Serine/arginine-rich splicing factor 9 (Srsf9) in Rattus norvegicus

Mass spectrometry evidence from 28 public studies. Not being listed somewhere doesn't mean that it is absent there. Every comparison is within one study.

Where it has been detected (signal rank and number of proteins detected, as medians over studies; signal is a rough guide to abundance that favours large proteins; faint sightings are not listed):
* heart primordium [#880 of 7200 (1 study)]
* INS-1 832/13 cells [#740 of 3200 (1 study)]
* testis [#1100 of 3000 (4 studies, 1000 to 1700)]
* primitive heart tube [#1800 of 7100 (1 study)]
* bone marrow mesenchymal stromal cells [#2100 of 7300 (1 study)]
* lung [#1900 of 5100 (3 studies, 1800 to 3500)]
* atrial cardiomyocytes [#1900 of 4400 (1 study)]
* INS-1 cells [#2100 of 5000 (1 study)]
* glomerulus [#2500 of 6200 (1 study)]
* spleen [#1600 of 2600 (1 study)]
* PC12 cells [#1900 of 3600 (1 study)]
* R28 cells [#2200 of 4200 (1 study)]
* liver [#2300 of 4800 (2 studies, 1700 to 3000)]
* astrocytes [#2000 of 3700 (1 study)]
* INS-1E cells [#3600 of 10000 (1 study)]
* kidney [#3100 of 7300 (3 studies, 3100 to 4800)]
* cardiomyocytes [#2600 of 4700 (2 studies, 2400 to 2800)]
* kidney tubules [#3000 of 5900 (1 study)]
* thymus [#2600 of 3800 (1 study)]
* prostate [#2600 of 3900 (1 study)]
* spermatids [#2800 of 4200 (1 study)]
* spermatocytes [#2900 of 4300 (1 study)]
* Sertoli cells [#3000 of 4400 (1 study)]
* neurointermediate lobe of pituitary [#4400 of 7400 (2 studies, 4300 to 4500)]

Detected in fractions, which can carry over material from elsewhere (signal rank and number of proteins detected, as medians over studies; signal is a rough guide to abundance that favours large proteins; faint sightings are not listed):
* INS-1E cells, nucleus [#1200 of 9300 (1 study)]

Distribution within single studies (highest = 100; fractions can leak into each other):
* testis 100, lung 40, kidney 21
* fractions of INS-1E cells: nucleus 100, whole 16, membranes 7, cytoplasm 1

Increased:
* Tbx18 transduction vs GFP transduction, in neonatal rat ventricular myocytes in culture: 1.8-fold (n=5)

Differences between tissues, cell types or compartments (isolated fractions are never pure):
* cytoplasm vs total lysate, in Rattus norvegicus INS-1E cells: 14-fold lower (n=3)
* membrane fraction vs total lysate, in Rattus norvegicus INS-1E cells: 2.7-fold lower (n=3)
* nucleus vs total lysate, in Rattus norvegicus INS-1E cells: 5.8-fold higher (n=3)
* lung vs kidney, in Rattus norvegicus: 1.7-fold higher (n=4)
* testis vs liver, both fresh frozen, in Rattus norvegicus: quantified only in testis frozen (n=4)
* testis vs kidney, in Rattus norvegicus: 4.7-fold higher (n=4)

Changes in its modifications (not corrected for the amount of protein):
* S211 phosphorylation (Q5PPI1): myocardial hypertrophy and fibrosis model vs control, in rat cardiac cells in an in vitro model of myocardial hypertrophy and fibrosis: 1.6-fold higher (n=3)
* S216 phosphorylation (Q5PPI1): hyperosmotic stress vs untreated, in differentiated rat L6 myotubes: 1.6-fold lower (n=3)